== CUB domain-containing protein 1 (CDCP1), Homo sapiens (entries 1 to 202 of 405) ==

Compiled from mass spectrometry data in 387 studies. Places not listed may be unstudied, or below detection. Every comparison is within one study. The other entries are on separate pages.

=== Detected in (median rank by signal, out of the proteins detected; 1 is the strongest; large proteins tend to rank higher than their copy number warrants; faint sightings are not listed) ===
- melanoma; no. 760 of 7300 (1 study)
- DKFZ-BT40 cells; no. 680 of 5600 (1 study)
- placenta barrier model; no. 770 of 7000 (1 study)
- MFM223 and MDA-MB-231 cells; no. 840 of 6900 (1 study)
- UM-UC-3 cells; no. 720 of 4100 (2 studies, 690 to 760)
- renal proximal tubular epithelial cells (Homo sapiens with BK polyomavirus); no. 1000 of 7500 (1 study)
- PC-3 cells; no. 1000 of 6400 (9 studies, middle half 950 to 1200)
- renal proximal tubular epithelial cells; no. 1100 of 7500 (1 study)
- SU.86.86 cells; no. 1200 of 7900 (1 study)
- NCI-H1568 cells; no. 1100 of 7200 (1 study)
- pancreatic cancer cells; no. 1100 of 7000 (2 studies, 930 to 1300)
- proximal tubular epithelial cells; no. 1100 of 6400 (1 study)
- LM2 cells; no. 1300 of 7400 (1 study)
- PSN1 cells; no. 1400 of 8900 (1 study)
- urothelial cells (Homo sapiens with BK polyomavirus); no. 1300 of 7500 (1 study)
- SiHa cells (Homo sapiens with Human papillomavirus type 16); no. 930 of 3900 (1 study)
- urothelial cells; no. 1300 of 7500 (1 study)
- N/TERT-1 keratinocytes; no. 1300 of 6900 (1 study)
- JHOC-5 cells; no. 1300 of 6900 (2 studies)
- MDA-MB-231-LM2 cells; no. 1200 of 5600 (1 study)
- HBLAK cells; no. 810 of 2400 (1 study)
- DKFZ-BT66 cells; no. 1200 of 5700 (1 study)
- SNU-C5 cells (Homo sapiens with Escherichia coli); no. 1600 of 9100 (1 study)
- HCT-15 cells; no. 1400 of 5900 (2 studies, 1000 to 1700)
- bladder cancer cell lines; no. 1200 of 4900 (1 study)
- SNU-C5 cells; no. 1600 of 8000 (1 study)
- HCT116 cells; no. 1300 of 5400 (31 studies, middle half 1000 to 1700)
- KM12 cells; no. 1500 of 6700 (1 study)
- low-grade serous ovarian carcinoma cell lines; no. 1400 of 5500 (1 study)
- prostate tumor orthograft (Homo sapiens with Mus musculus); no. 980 of 2700 (1 study)
- BT40 cells; no. 1300 of 4600 (1 study)
- SK-HEP-1 cells; no. 1100 of 3600 (1 study)
- urothelial tumor cells; no. 1200 of 3700 (1 study)
- EGI-1 cells; no. 1500 of 5800 (1 study)
- DU145 cells; no. 1600 of 6200 (2 studies, 1400 to 1700)
- SCaBER cells; no. 1500 of 5400 (1 study)
- head and neck squamous cell carcinoma tumor; no. 2000 of 9200 (1 study)
- Panc-1 cells; no. 1700 of 6600 (5 studies, 1300 to 2400)
- CaOV3 cells; no. 1500 of 5000 (1 study)
- PC-3 and PC-3M cells; no. 1100 of 2600 (1 study)
- MCF10A cells; no. 1600 of 6300 (7 studies, 1500 to 2600)
- kidney tubular epithelial cells; no. 2000 of 9200 (1 study)
- cholangiocytes; no. 1800 of 7500 (1 study)
- MDA-MB-231 cells; no. 1400 of 4600 (34 studies, middle half 950 to 1900)
- HUVEC-CS cells; no. 1600 of 5900 (1 study)
- OECM-1 cells; no. 1800 of 6700 (1 study)
- A-498 cells; no. 1600 of 5300 (2 studies, 1200 to 2000)
- keratinocytes; no. 1400 of 4200 (5 studies, 1300 to 2800)
- BT12 cells; no. 1100 of 2400 (1 study)
- astrocytes; no. 1500 of 4800 (2 studies, 950 to 2100)
- H441 cells; no. 1900 of 7600 (3 studies, 1900 to 2200)
- RMG-1 cells; no. 1100 of 2500 (1 study)
- VM-Cub-1 cells; no. 1100 of 2400 (1 study)
- limbal epithelial stem cells; no. 1500 of 4100 (1 study)
- HPAF-II cells; no. 1700 of 4900 (1 study)
- cancer cell lines; no. 2000 of 6600 (1 study)
- intestinal epithelial cell monolayers; no. 1800 of 5500 (1 study)
- 786-O cells; no. 980 of 1600 (1 study)
- 3D bone model; no. 1400 of 3300 (1 study)
- HFE145 cells; no. 1200 of 2400 (1 study)
- RCC4 cells; no. 2000 of 6300 (1 study)
- RPTEC/TERT1 cells; no. 1500 of 3300 (2 studies)
- Caki-1 cells; no. 1200 of 2200 (1 study)
- SW620 cells; no. 2100 of 6800 (3 studies, 2100 to 2300)
- SW48 cells; no. 1500 of 3400 (1 study)
- SW1463 cells; no. 2400 of 8600 (1 study)
- CuFi-5 cells; no. 1600 of 3700 (1 study)
- podocytes; no. 1400 of 2700 (2 studies, 1100 to 1600)
- LS1034 cells; no. 2300 of 7900 (1 study)
- SW480 cells; no. 2200 of 6900 (7 studies, 1300 to 3100)
- HT-1080 cells; no. 2500 of 8900 (1 study)
- T24 cells; no. 2100 of 6400 (2 studies, 1900 to 2400)
- N/TERT keratinocytes; no. 1800 of 4700 (1 study)
- SUM159PT cells; no. 2000 of 5600 (5 studies, 1100 to 2900)
- OE33 cells; no. 2000 of 5500 (1 study)
- HSMM-C3 cells; no. 1700 of 4100 (1 study)
- SNU-423 cells; no. 2200 of 6600 (1 study)
- KYSE-270 cells; no. 2500 of 8300 (1 study)
- SCC-25 cells; no. 1600 of 3300 (1 study)
- hCMEC/D3 cells; no. 2000 of 5500 (2 studies, 1700 to 2400)
- HFFF2 cells (Homo sapiens with Human betaherpesvirus 5); no. 2300 of 6800 (1 study)
- ARPE-19 cells; no. 2500 of 8300 (1 study)
- pancreatic cancer cell lines; no. 1600 of 3500 (1 study)
- HPAC cells; no. 2200 of 6100 (1 study)
- intestinal organoid monolayers (Homo sapiens with microbial community); no. 2300 of 6300 (1 study)
- NCI-H292 cells; no. 2200 of 6000 (1 study)
- colon cancer cells; no. 2200 of 6100 (1 study)
- BT-20 cells; no. 2600 of 8100 (1 study)
- RKO cells; no. 2200 of 5900 (7 studies, 1800 to 3900)
- MKN45 cells; no. 1400 of 2400 (1 study)
- OKF6/TERT1 cells; no. 1900 of 4100 (1 study)
- organotypic epidermis; no. 2400 of 6700 (1 study)
- bronchial epithelial cells (Homo sapiens with Severe acute respiratory syndrome coronavirus 2); no. 2200 of 5400 (1 study)
- LS174T cells; no. 2000 of 4700 (2 studies, 1500 to 2500)
- AsPC-1 cells; no. 2200 of 5300 (2 studies, 1600 to 2700)
- NIH:OVCAR-3 cells; no. 2100 of 4900 (1 study)
- gastric cancer cell lines; no. 2600 of 7500 (1 study)
- amniotic fluid cells; no. 1600 of 2700 (1 study)
- luminal progenitor cells; no. 2300 of 5800 (1 study)
- LS180 cells; no. 3100 of 11000 (1 study)
- DLD-1 cells; no. 2100 of 4600 (7 studies, 1500 to 2400)
- Capan-2 cells; no. 1900 of 3700 (2 studies, 1500 to 2200)
- tumor pericytes; no. 2300 of 5600 (1 study)
- MKL-1 cells (Homo sapiens with Merkel cell polyomavirus); no. 2000 of 3900 (1 study)
- KM12L4a cells; no. 2400 of 5600 (1 study)
- astrocytes (Homo sapiens with Human immunodeficiency virus 1 with Severe acute respiratory syndrome coronavirus 2); no. 2400 of 5600 (1 study)
- iPSC-derived astrocytes; no. 2600 of 6800 (3 studies, 2500 to 2800)
- colorectal cancer organoids; no. 2500 of 6300 (2 studies, 730 to 4300)
- HSC-6 cells; no. 1800 of 3200 (1 study)
- enteroids; no. 2500 of 6300 (1 study)
- A431 cells; no. 2900 of 8000 (2 studies, 1900 to 3800)
- bone marrow mesenchymal stem cells; no. 2000 of 4000 (1 study)
- HaCaT cells; no. 3000 of 8400 (3 studies, 2900 to 3500)
- LNCaP cells; no. 2600 of 6300 (5 studies, 2200 to 3700)
- cultured breast cell line; no. 2700 of 6900 (1 study)
- astrocytes (Homo sapiens with Severe acute respiratory syndrome coronavirus 2); no. 2400 of 5600 (1 study)
- jejunal enteroids; no. 2700 of 6700 (1 study)
- BT-549 cells; no. 2500 of 5900 (4 studies, 910 to 3800)
- colon organoids; no. 2400 of 5400 (2 studies, 1600 to 3200)
- glioblastoma cells; no. 1900 of 3200 (1 study)
- T47D cells; no. 2500 of 5700 (4 studies, 2000 to 4500)
- bronchial epithelial cells (Homo sapiens with Severe acute respiratory syndrome-related coronavirus); no. 2500 of 5400 (1 study)
- breast tumor; no. 2200 of 4100 (1 study)
- BT-474 cells; no. 2500 of 5600 (3 studies, 2400 to 3000)
- LNCaP AI cells; no. 2800 of 6700 (1 study)
- BxPC-3 cells; no. 2000 of 3400 (2 studies)
- granulosa cells; no. 2600 of 5700 (1 study)
- Calu-3 cells (Homo sapiens with Severe acute respiratory syndrome coronavirus 2); no. 3000 of 7400 (3 studies, 2700 to 3900)
- bronchial epithelial cells; no. 2600 of 5500 (1 study)
- H1299 cells; no. 3000 of 7300 (3 studies, 2400 to 3200)
- HLE-B3 cells; no. 2400 of 4600 (1 study)
- KM12SM cells; no. 2900 of 6700 (1 study)
- soleus muscle; no. 2700 of 5800 (1 study)
- trophoblast stem cells; no. 2600 of 5200 (2 studies, 2400 to 2800)
- KM12C cells; no. 2900 of 6800 (1 study)
- COR-L24 cells; no. 3300 of 8500 (1 study)
- bile duct; no. 2500 of 4600 (1 study)
- low-grade serous ovarian cancer cells; no. 2100 of 3400 (1 study)
- Ishikawa cells; no. 3000 of 6800 (1 study)
- Calu-3 cells; no. 3200 of 7400 (2 studies, 2800 to 3600)
- GP2d cells; no. 2900 of 6200 (1 study)
- skin organoid epidermis; no. 3100 of 7100 (1 study)
- embryoid bodies; no. 3600 of 9500 (1 study)
- urothelial tumoroids; no. 2300 of 3800 (1 study)
- cultured cancer cells; no. 3400 of 8300 (1 study)
- 143B cells; no. 2500 of 4500 (1 study)
- mesenchymal stem cells; no. 2600 of 4800 (2 studies, 1700 to 3400)
- pleura; no. 2800 of 5500 (1 study)
- skin; no. 2800 of 5300 (2 studies, 2300 to 3200)
- colon goblet cells; no. 3100 of 6800 (1 study)
- CD4+ T cells; no. 3400 of 7700 (1 study)
- SW1990 cells; no. 3200 of 7000 (1 study)
- iPSC-derived astrocytes (Homo sapiens with JC polyomavirus); no. 3400 of 7600 (1 study)
- pancreatic stroma; no. 2800 of 5300 (1 study)
- SK-OV-3 cells; no. 2600 of 4400 (2 studies, 2400 to 2700)
- HaCaT cells (Homo sapiens with Human alphaherpesvirus 1); no. 3000 of 5800 (1 study)
- cervical squamous cell carcinoma cells; no. 3100 of 6300 (1 study)
- LX-2 cells; no. 3400 of 7300 (2 studies, 3300 to 3400)
- Merkel cell carcinoma xenograft tumor (Homo sapiens with Mus musculus); no. 4100 of 11000 (1 study)
- HBEC3-KT cells; no. 2700 of 4600 (1 study)
- fibroblasts; no. 3300 of 6800 (3 studies, 3200 to 4400)
- metastatic pancreatic ductal adenocarcinoma tumor; no. 3300 of 7000 (1 study)
- EBC-1 cells; no. 2800 of 5000 (2 studies, 1900 to 3800)
- MIA PaCa-2 cells; no. 3000 of 5600 (8 studies, middle half 2100 to 3500)
- intracellular in epithelial cells (Pseudomonas aeruginosa with Homo sapiens); no. 2600 of 4200 (1 study)
- OVCAR-3 cells; no. 3800 of 8700 (2 studies, 3000 to 4600)
- HFFF2 cells; no. 3400 of 6700 (1 study)
- HFFF-TERT fibroblasts (Homo sapiens with Human betaherpesvirus 5); no. 3600 of 7800 (1 study)
- SK-BR-3 cells; no. 3100 of 5600 (1 study)
- iPSC-derived macrophages; no. 4000 of 9100 (1 study)
- colon; no. 2900 of 4800 (3 studies, 2600 to 4000)
- A375 cells; no. 3500 of 7100 (4 studies, 2900 to 4100)
- umbilical vein endothelial cells; no. 3400 of 6700 (1 study)
- Caco-2 cells (Homo sapiens with Severe acute respiratory syndrome coronavirus 2); no. 3300 of 6300 (2 studies, 2800 to 3900)
- WaGa cells (Homo sapiens with Merkel cell polyomavirus); no. 2700 of 4200 (1 study)
- HT-29 cells; no. 3900 of 8300 (4 studies, 2300 to 4400)
- prostate cancer cells; no. 3900 of 8400 (2 studies, 2000 to 5800)
- ovarian carcinoma; no. 2800 of 4400 (1 study)
- TT cells; no. 3800 of 8100 (1 study)
- MDA-MB-468 cells; no. 3500 of 6700 (3 studies, 2000 to 4500)
- patient-derived tumoroids; no. 3600 of 6600 (1 study)
- HFF-1 cells (Homo sapiens with Human betaherpesvirus 5); no. 3100 of 5100 (1 study)
- craniopharyngioma; no. 3200 of 5300 (1 study)
- Caco-2 cells; no. 3500 of 6300 (2 studies, 3000 to 4000)
- pancreatic islets; no. 3400 of 5800 (2 studies, 2900 to 3900)
- cancer-associated fibroblasts; no. 3700 of 6700 (2 studies, 2800 to 4500)
- PEO1 cells; no. 3600 of 6300 (1 study)
- SCC13 cells; no. 3000 of 4400 (1 study)
- colorectal adenoma; no. 3300 of 5200 (2 studies, 3200 to 3300)
- ovarian tumor; no. 3900 of 7300 (3 studies, 3600 to 5000)
- esophagus; no. 3500 of 5800 (3 studies, 1100 to 3600)
- induced pluripotent stem cells; no. 4100 of 7800 (3 studies, 3900 to 4500)
- PNT1A cells; no. 3400 of 5300 (1 study)
- NCI-H2030 cells; no. 3400 of 5000 (1 study)
- fibroblasts (Homo sapiens with Human betaherpesvirus 5); no. 3900 of 6900 (1 study)
- hepatic stellate cells; no. 3800 of 6400 (1 study)
- Hep3B2.1-7 cells; no. 3900 of 6600 (1 study)
- colorectal tumor; no. 4300 of 8000 (2 studies, 3000 to 5600)
- jejunal enterocytes; no. 3900 of 6200 (1 study)
- VCaP cells; no. 3900 of 6300 (2 studies, 3800 to 4000)
- AGS cells; no. 3600 of 5300 (3 studies, 2900 to 3800)
- kidney endothelial cells; no. 4600 of 8500 (1 study)